Title: Proteins extracted from horse metacarpophalangeal articular cartilage (rows 1–372 of 2977)

Macroscopically normal articular cartilage was taken post-mortem from the fetlock (metacarpophalangeal) joint of young and old Thoroughbred horses, including mares and geldings. The frozen tissue was pulverised and extracted with guanidine hydrochloride under reducing conditions, a method designed to solubilise extracellular matrix proteins, and the extract was analysed by label-free data-independent mass spectrometry. This page pools all animals regardless of age or sex.

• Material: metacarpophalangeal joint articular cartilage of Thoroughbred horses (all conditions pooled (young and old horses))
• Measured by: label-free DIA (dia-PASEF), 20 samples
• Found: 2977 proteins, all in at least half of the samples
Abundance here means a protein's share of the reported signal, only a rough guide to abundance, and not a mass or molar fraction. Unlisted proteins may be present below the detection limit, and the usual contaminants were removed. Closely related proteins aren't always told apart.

gene	description	abundance (ppm)	found in
PRELP	Proline and arginine rich end leucine rich repeat protein	71000	20/20
DCN	Decorin	51000	20/20
FMOD	Fibromodulin	50000	20/20
BGN	Biglycan	47000	20/20
COMP	Cartilage oligomeric matrix protein	39000	20/20
CHAD	Chondroadherin	36000	20/20
HAPLN1	Hyaluronan and proteoglycan link protein 1	35000	20/20
CILP	Cartilage intermediate layer protein	29000	20/20
COL6A2	Collagen type VI alpha 2 chain	25000	20/20
A0A9L0RSJ9	Histone H4	24000	20/20
H2AC19	H2A clustered histone 19	22000	20/20
COL6A3	Collagen type VI alpha 3 chain	20000	20/20
ACAN	Aggrecan	19000	20/20
MFGE8	Milk fat globule EGF and factor V/VIII domain containing	18000	20/20
H2BC21	Histone H2B	17000	20/20
FN1	Fibronectin	16000	20/20
THBS4	Thrombospondin 4	14000	20/20
COL2A1	Collagen alpha-1(II) chain	13000	20/20
VIM	Vimentin	11000	20/20
ALB	Albumin	10000	20/20
H1-2	H1.2 linker histone, cluster member	9200	20/20
COL6A1	Collagen type VI alpha 1 chain	9000	20/20
ENO1	Alpha-enolase	8700	20/20
THBS1	Thrombospondin 1	8300	20/20
CLU	Clusterin	8200	20/20
COL10A1	Collagen type X alpha 1 chain	8000	20/20
H1-1	H1.1 linker histone, cluster member	6900	19/20
CILP2	Cartilage intermediate layer protein 2	6500	20/20
PKM	Pyruvate kinase	6300	20/20
PGK1	Phosphoglycerate kinase 1	5800	20/20
VIT	Vitrin	5700	20/20
H3-3A	Histone H3	5200	20/20
GAPDH	Glyceraldehyde-3-phosphate dehydrogenase	4800	20/20
UBB	Polyubiquitin-B	4800	18/20
SRPX2	Sushi repeat-containing protein SRPX2	4100	20/20
ACTB	Actin, cytoplasmic 1	3500	20/20
LUM	Lumican	3400	20/20
APOA1	Apolipoprotein A-I	3300	20/20
TGFBI	Transforming growth factor-beta-induced protein ig-h3	3200	20/20
H9GZT5	Ig-like domain-containing protein	3100	20/20
LDHA	L-lactate dehydrogenase	2800	20/20
H2BC15	Histone H2B	2800	20/20
ANXA5	Annexin	2700	20/20
PEBP1	Phosphatidylethanolamine-binding protein 1	2700	20/20
TF	Serotransferrin	2700	20/20
TIMP3	Metalloproteinase inhibitor 3	2600	20/20
F13A1	Coagulation factor XIII A chain	2600	20/20
COL3A1	Collagen type III alpha 1 chain	2400	20/20
PGAM1	Phosphoglycerate mutase	2300	20/20
ANXA2	Annexin	2300	20/20
HSPA1A	Heat shock 70kDa protein 1A	2200	20/20
PRDX6	Peroxiredoxin-6	2200	20/20
LOX	Lysyl oxidase homolog	2100	20/20
LYZ	lysozyme	2100	20/20
COL9A1	Collagen type IX alpha 1 chain	2100	20/20
TCP1	T-complex protein 1 subunit alpha	1900	20/20
HSPA8	Heat shock cognate 71 kDa protein	1900	20/20
HBA	Hemoglobin subunit alpha	1800	20/20
ANXA1	Annexin A1	1800	20/20
EEF1A1	Elongation factor 1-alpha 1	1800	20/20
HSPB1	Heat shock protein beta-1	1700	20/20
PRG4	SMB domain-containing protein	1700	20/20
RPS25	40S ribosomal protein S25	1700	20/20
PCOLCE	Procollagen C-endopeptidase enhancer	1600	20/20
RPL27A	Large ribosomal subunit protein uL15	1600	20/20
RPS6	40S ribosomal protein S6	1600	20/20
OGN	Mimecan	1500	20/20
SOD3	Superoxide dismutase	1500	20/20
TPI1	Triosephosphate isomerase	1500	20/20
TNC	Tenascin C	1500	20/20
CCDC80	Coiled-coil domain-containing protein 80	1500	20/20
CLEC3A	C-type lectin domain family 3 member A	1500	20/20
LDHB	L-lactate dehydrogenase	1500	20/20
SOD1	Superoxide dismutase [Cu-Zn]	1400	20/20
PRDX1	Peroxiredoxin-1	1400	20/20
PYGB	Alpha-1,4 glucan phosphorylase	1400	20/20
AMBP	Protein AMBP	1400	20/20
GSN	Gelsolin	1300	20/20
KRT2	IF rod domain-containing protein	1300	20/20
RPS8	40S ribosomal protein S8	1300	20/20
SELENBP1	Methanethiol oxidase	1300	20/20
TKT	Transketolase	1300	20/20
MDH1	Malate dehydrogenase	1200	20/20
S100A1	Protein S100	1200	20/20
TUBA1A	Tubulin alpha chain	1200	20/20
PPIA	Peptidyl-prolyl cis-trans isomerase	1200	20/20
A0A3Q2I744	Ig-like domain-containing protein	1200	20/20
FRZB	Secreted frizzled-related protein 3	1100	20/20
HHIPL2	HHIP like 2	1100	20/20
H1-10	H1.10 linker histone	1100	20/20
RPL22	Large ribosomal subunit protein eL22	1100	19/20
RPL23A	Large ribosomal subunit protein uL23 N-terminal domain-containing protein	1100	20/20
VTN	Vitronectin	1100	20/20
RNASE4	Ribonuclease 4	1100	20/20
RPL4	Large ribosomal subunit protein uL4	1000	20/20
LOC100053468	glutathione transferase	1000	20/20
LOC100050685	Carboxylic ester hydrolase	1000	20/20
LMNA	Lamin A/C	1000	20/20
PCOLCE2	Procollagen C-endopeptidase enhancer 2	960	20/20
RPL30	Large ribosomal subunit protein eL30	960	20/20
COL1A1	Collagen type I alpha 1 chain	960	20/20
HSPG2	Heparan sulfate proteoglycan 2	940	20/20
FGB	Fibrinogen beta chain	930	20/20
COPE	Coatomer subunit epsilon	930	20/20
FAU	FAU ubiquitin like and ribosomal protein S30 fusion	910	17/20
TUBB4B	Tubulin beta chain	880	20/20
H1-3	H1.3 linker histone, cluster member	880	17/20
PPIB	Peptidyl-prolyl cis-trans isomerase B	880	20/20
MATN4	Matrilin 4	870	20/20
TXN	Thioredoxin	850	20/20
LOC100052045	Annexin	840	20/20
SPI2	Alpha-1-antitrypsin	840	20/20
H1-0	Histone H1.0	840	20/20
RPS27A	Ubiquitin carboxyl extension protein 80	820	20/20
PROS1	Vitamin K-dependent protein S	820	19/20
CNMD	Leukocyte cell-derived chemotaxin 1	810	20/20
RPL7A	60S ribosomal protein L7a	780	20/20
RPL6	60S ribosomal protein L6	780	20/20
HSP90B1	Endoplasmin	770	20/20
RPS16	Small ribosomal subunit protein uS9	770	20/20
ALDOA	Fructose-bisphosphate aldolase	760	20/20
CCL16	C-C motif chemokine	760	19/20
RPL13	60S ribosomal protein L13	730	20/20
PLS3	Plastin-3	720	20/20
PARK7	protein deglycase	720	20/20
RAN	GTP-binding nuclear protein Ran	720	20/20
HTRA1	HtrA serine peptidase 1	710	20/20
PGM1	Phosphoglucomutase 1	710	20/20
LOC100051754	Prothymosin alpha	710	20/20
GREM1	Gremlin	710	20/20
NASP	Nuclear autoantigenic sperm protein	710	20/20
RPL13A	Large ribosomal subunit protein uL13	710	20/20
ADH5	Alcohol dehydrogenase class-3	690	20/20
SCIN	Scinderin	690	20/20
LOC100072592	Purine nucleoside phosphorylase	680	20/20
LOC100067869	Haptoglobin	680	20/20
CYTL1	Cytokine like 1	680	20/20
APRT	Adenine phosphoribosyltransferase	670	20/20
UGP2	UTP--glucose-1-phosphate uridylyltransferase	640	20/20
CAVIN1	Caveolae associated protein 1	630	20/20
HMGB1	High mobility group protein B1	610	20/20
DDT	D-dopachrome decarboxylase	610	20/20
TTLL12	Tubulin tyrosine ligase like 12	600	20/20
LOC100059533	Glutathione S-transferase	590	20/20
HP1BP3	Heterochromatin protein 1-binding protein 3	590	20/20
S100A6	Protein S100-A6	590	20/20
RPL14	Large ribosomal subunit protein eL14	590	20/20
AHNAK	AHNAK nucleoprotein	580	20/20
SRPX	Sushi repeat containing protein X-linked	580	20/20
CFD	Complement factor D	580	20/20
FGA	Fibrinogen alpha chain	570	20/20
FBN1	Fibrillin 1	570	20/20
LOC100059239	C4a anaphylatoxin	560	20/20
COL11A1	Collagen type XI alpha 1 chain	550	20/20
RPS13	Small ribosomal subunit protein uS15	550	20/20
RPL18	Ribosomal protein L18	550	20/20
PRDX5	Peroxiredoxin-5	540	20/20
HNRNPA2B1	Heterogeneous nuclear ribonucleoproteins A2/B1	540	20/20
RPL31	Large ribosomal subunit protein eL31	530	20/20
YWHAZ	14-3-3 protein zeta/delta	530	20/20
S100A13	S100 calcium binding protein A13	520	20/20
GOT1	Aspartate aminotransferase	520	20/20
COL11A2	Collagen type XI alpha 2 chain	520	20/20
CAT	Catalase	510	20/20
ANXA4	Annexin	500	20/20
HSPA2	Heat shock-related 70 kDa protein 2	490	20/20
H1-5	H1.5 linker histone, cluster member	480	20/20
NME2	Nucleoside diphosphate kinase	480	20/20
S100A4	Protein S100	480	20/20
LECT2	Leukocyte cell derived chemotaxin 2	480	20/20
COL9A2	Collagen type IX alpha 2 chain	480	20/20
ST13	ST13 Hsp70 interacting protein	480	20/20
H2AZ2	Histone H2A	480	19/20
TALDO1	Transaldolase	480	20/20
HTRA4	HtrA serine peptidase 4	480	20/20
RPS3	Small ribosomal subunit protein uS3	470	20/20
SERPINF1	Serpin family F member 1	470	20/20
C3	Complement C3	470	20/20
FTH1	Ferritin heavy chain	460	20/20
A0A3Q2HRV7	Profilin	460	20/20
AHSG	Alpha-2-HS-glycoprotein	460	20/20
SOD2	Superoxide dismutase	450	20/20
LOC111772418	Elongin-A	450	20/20
ANXA6	Annexin	450	20/20
RPL7	Large ribosomal subunit protein uL30	440	20/20
HSPA5	78 kDa glucose-regulated protein	440	20/20
FGG	Fibrinogen gamma chain	440	20/20
GNB1	Guanine nucleotide-binding protein G(I)/G(S)/G(T) subunit beta-1	430	20/20
MFRP	Membrane frizzled-related protein	430	20/20
CLEC11A	C-type lectin domain containing 11A	430	20/20
RPS9	Small ribosomal subunit protein uS4	430	20/20
ATIC	Bifunctional purine biosynthesis protein ATIC	420	20/20
EHD2	EH domain containing 2	420	20/20
ROCK1	Rho-associated protein kinase	420	14/20
DPYSL2	Dihydropyrimidinase-related protein 2	410	20/20
CRYL1	Crystallin lambda 1	410	20/20
NT5E	5'-nucleotidase	400	20/20
RPL36	60S ribosomal protein L36	400	20/20
COL1A2	Collagen alpha-2(I) chain	400	20/20
PSAP	Prosaposin	400	20/20
GNA13	G protein subunit alpha 13	400	20/20
A1BG	Alpha-1-B glycoprotein	400	20/20
S100A11	Protein S100	390	20/20
CFL2	Cofilin-2	390	20/20
SERPINE2	Serpin family E member 2	390	20/20
BCAT1	Branched-chain-amino-acid aminotransferase	390	20/20
COL5A1	Collagen type V alpha 1 chain	390	20/20
AHCY	Adenosylhomocysteinase	390	20/20
RAC3	Rac family small GTPase 3	380	20/20
BHMT2	Betaine--homocysteine S-methyltransferase 2	380	20/20
MTHFD1	C-1-tetrahydrofolate synthase, cytoplasmic	380	20/20
CTH	Cystathionine gamma-lyase	380	20/20
HSP90AB1	Heat shock protein HSP 90-beta	380	20/20
HNRNPK	Heterogeneous nuclear ribonucleoprotein K	380	20/20
RDX	Radixin	370	20/20
GDI2	Rab GDP dissociation inhibitor	370	20/20
LOC111771821	40S ribosomal protein S4	370	20/20
CFP	Complement factor properdin	370	20/20
RPL32	60S ribosomal protein L32	370	20/20
AKR1B1	Aldo-keto reductase family 1 member B1	370	20/20
TNFRSF11B	Tumor necrosis factor receptor superfamily member 11B	360	20/20
MACROH2A1	MacroH2A.1 histone	360	20/20
EMILIN1	Elastin microfibril interfacer 1	350	20/20
CFL1	Cofilin-1	350	20/20
NANS	N-acetylneuraminate synthase	350	20/20
UCHL5	Ubiquitin carboxyl-terminal hydrolase	340	20/20
MELTF	Melanotransferrin	340	20/20
RPSA	Small ribosomal subunit protein uS2	340	20/20
RACK1	Small ribosomal subunit protein RACK1	340	20/20
IQGAP1	IQ motif containing GTPase activating protein 1	340	20/20
RPS7	40S ribosomal protein S7	340	20/20
ENPP1	Ectonucleotide pyrophosphatase/phosphodiesterase 1	330	20/20
ARHGDIA	Rho GDP-dissociation inhibitor 1	330	20/20
YWHAB	14-3-3 protein beta/alpha	330	20/20
MECP2	Methyl-CpG-binding protein 2	330	20/20
RPL24	Large ribosomal subunit protein eL24	320	20/20
CCN2	CCN family member 2	320	20/20
CFH	Sushi domain-containing protein	320	20/20
CHI3L1	Chitinase-3-like protein 1	310	20/20
SLC29A1	Solute carrier family 29 member 1	310	20/20
HRG	Histidine-rich glycoprotein	300	20/20
RPL38	Large ribosomal subunit protein eL38	300	20/20
LOC100050599	Microtubule associated protein RP/EB family member 3	300	20/20
RPS3A	Small ribosomal subunit protein eS1	300	20/20
HNRNPU	Heteroous nuclear ribonucleoprotein U	300	20/20
PDIA3	Protein disulfide-isomerase	300	20/20
CRYZ	Crystallin zeta	300	20/20
RHOC	Ras homolog family member C	300	20/20
RPL9	Large ribosomal subunit protein uL6	290	20/20
PAFAH1B2	1-alkyl-2-acetylglycerophosphocholine esterase	290	20/20
CLEC3B	C-type lectin domain family 3 member B	290	20/20
EIF4A2	ATP-dependent RNA helicase	290	20/20
ANXA7	Annexin	290	20/20
LMCD1	LIM and cysteine rich domains 1	290	20/20
GBE1	1,4-alpha-glucan-branching enzyme	290	20/20
CFI	Complement factor I	290	20/20
AK1	nucleoside-triphosphate--adenylate kinase	290	20/20
RPL18A	Ribosomal protein L18a	290	20/20
LOC100054601	Xanthine dehydrogenase/oxidase	290	20/20
LOC100034005	Large ribosomal subunit protein uL22	280	20/20
HNRNPC	Heterogeneous nuclear ribonucleoprotein C	280	20/20
CAPZB	F-actin-capping protein subunit beta	280	20/20
BHMT	Betaine--homocysteine S-methyltransferase 1	280	20/20
LOC100058329	Glutathione S-transferase	280	20/20
A0A9L0T8M5	Ribosomal protein L19	280	20/20
DDAH1	dimethylargininase	280	20/20
SERPINC1	Antithrombin-III	280	20/20
TMED4	Transmembrane p24 trafficking protein 4	280	20/20
RPS19	Ribosomal protein S19	270	20/20
COL12A1	Collagen type XII alpha 1 chain	270	20/20
LAMC1	Laminin subunit gamma 1	270	20/20
BAG6	Large proline-rich protein BAG6	270	20/20
A2M	Alpha-2-macroglobulin	270	20/20
HNRNPR	Heteroous nuclear ribonucleoprotein R	270	20/20
DARS1	Aspartate--tRNA ligase, cytoplasmic	270	20/20
RPLP0	Large ribosomal subunit protein uL10	270	20/20
HNRNPD	Heterogeneous nuclear ribonucleoprotein D	270	20/20
MDH2	Malate dehydrogenase	270	20/20
SRSF3	Serine and arginine rich splicing factor 3	270	20/20
FGF2	Fibroblast growth factor	270	20/20
ESD	S-formylglutathione hydrolase	260	20/20
RPL35	Large ribosomal subunit protein uL29	260	20/20
RPL5	Large ribosomal subunit protein uL18	260	20/20
GNAI2	Guanine nucleotide-binding protein G(i) subunit alpha-2	260	20/20
SPP2	Secreted phosphoprotein 24	260	20/20
HPX	Hemopexin	260	20/20
GNAS	Adenylate cyclase-stimulating G alpha protein	250	20/20
MYADM	Myeloid associated differentiation marker	250	20/20
C1QB	Adiponectin A	250	20/20
PCBP1	Poly(rC) binding protein 1	240	20/20
YWHAE	14-3-3 protein epsilon	240	20/20
ABHD14B	Abhydrolase domain containing 14B	240	19/20
GPI	Glucose-6-phosphate isomerase	240	20/20
PCBP2	K Homology domain-containing protein	240	20/20
ASAP2	ArfGAP with SH3 domain, ankyrin repeat and PH domain 2	240	20/20
RAC1	Ras-related C3 botulinum toxin substrate 1	240	20/20
NME1	Nucleoside diphosphate kinase	230	20/20
ADK	Adenosine kinase	230	20/20
RPL15	Ribosomal protein L15	230	20/20
ATP5F1A	ATP synthase subunit alpha	230	20/20
VCP	Transitional endoplasmic reticulum ATPase	230	20/20
PAICS	PurE domain-containing protein	230	20/20
CALM1	Calmodulin 1	230	20/20
UBA1	E1 ubiquitin-activating enzyme	230	20/20
RPL12	Large ribosomal subunit protein uL11	230	20/20
ALDH7A1	aldehyde dehydrogenase (NAD(+))	230	20/20
RTCA	RNA 3'-terminal phosphate cyclase	230	18/20
EDIL3	EGF like repeats and discoidin domains 3	230	20/20
VAT1	Vesicle amine transport 1	230	20/20
MYO1C	Myosin IC	230	20/20
ASS1	Argininosuccinate synthase	220	20/20
LOC100072612	Purine nucleoside phosphorylase	220	20/20
CLIC1	Chloride intracellular channel protein 1	220	20/20
GALE	UDP-glucose 4-epimerase	220	20/20
TUBB	Tubulin beta chain	220	20/20
RAB1B	small monomeric GTPase	220	20/20
SND1	Staphylococcal nuclease domain-containing protein	220	20/20
SEMA3C	Semaphorin-3C	220	20/20
CALR	Calreticulin	220	20/20
GSTO1	Glutathione S-transferase omega	220	20/20
GLOD4	Glyoxalase domain containing 4	220	20/20
RPS2	Small ribosomal subunit protein uS5	220	20/20
CTSD	Cathepsin D	220	20/20
MYL6	Myosin light polypeptide 6	210	20/20
CHADL	Chondroadherin like	210	20/20
HADHB	Trifunctional enzyme subunit beta, mitochondrial	210	20/20
RPS5	Ribosomal protein S5	210	20/20
ANG	Angiogenin	210	20/20
P4HB	Protein disulfide-isomerase	210	20/20
PDIA6	Protein disulfide-isomerase A6	200	20/20
ATP5F1B	ATP synthase subunit beta, mitochondrial	200	20/20
EEF1G	Elongation factor 1-gamma	200	20/20
APOD	Apolipoprotein D	200	20/20
CSRP1	Cysteine and glycine-rich protein 1	200	20/20
DDX5	RNA helicase	200	20/20
PRDX2	Peroxiredoxin-2	200	20/20
NID2	Nidogen 2	200	20/20
NDNF	Protein NDNF	200	20/20
ATP1A1	Sodium/potassium-transporting ATPase subunit alpha-1	200	20/20
HNRNPM	Heteroous nuclear ribonucleoprotein M	200	20/20
ME1	Malic enzyme	200	20/20
CNDP2	Cytosolic non-specific dipeptidase	200	20/20
ECRG4	ECRG4 augurin	190	20/20
GNPDA1	Glucosamine-6-phosphate isomerase	190	20/20
RPL23	Large ribosomal subunit protein uL14	190	20/20
RPS14	Ribosomal protein S14	190	20/20
HNRNPUL2	Heterogeneous nuclear ribonucleoprotein U like 2	190	20/20
GFPT1	glutamine--fructose-6-phosphate transaminase (isomerizing)	190	20/20
CKAP4	Cytoskeleton associated protein 4	190	20/20
APOH	Beta-2-glycoprotein 1	190	20/20
ERP29	Endoplasmic reticulum resident protein 29	190	20/20
ACTN1	Alpha-actinin-1	190	20/20
CAVIN3	Caveolae associated protein 3	190	20/20
TUBA4A	Tubulin alpha-4A chain	190	20/20
PLG	Plasminogen	190	20/20
RPL28	Large ribosomal subunit protein eL28	190	20/20
SRSF1	Serine/arginine-rich splicing factor 1	190	20/20
TLN1	Talin 1	190	20/20
PLCD1	Phosphoinositide phospholipase C	180	20/20
HMGB2	High mobility group protein B2	180	20/20
LGALS3	Galectin	180	20/20
ASPN	Asporin	180	20/20
GALM	Galactose mutarotase	180	20/20
AHSA1	Activator of HSP90 ATPase activity 1	180	17/20
IDH1	Isocitrate dehydrogenase	180	20/20
HTRA3	HtrA serine peptidase 3	180	20/20
HMGN2	Non-histone chromosomal protein HMG-17	180	20/20
CFB	Complement factor B	180	20/20
PFKL	ATP-dependent 6-phosphofructokinase	180	20/20
RPS23	Small ribosomal subunit protein uS12	180	20/20
GSTM3	Glutathione S-transferase	180	20/20
EEF2	Eukaryotic translation elongation factor 2	180	20/20

The most abundant proteins are non-collagenous matrix components: the small leucine-rich proteoglycans PRELP, decorin, fibromodulin and biglycan, along with COMP, chondroadherin, link protein and CILP. Type II collagen, the main structural protein of cartilage, ranks lower than its tissue content would suggest because its cross-linked fibrils are poorly solubilised by guanidine extraction. Plasma proteins such as albumin, transferrin and haemoglobin are also present, probably from synovial fluid or blood adhering to the tissue.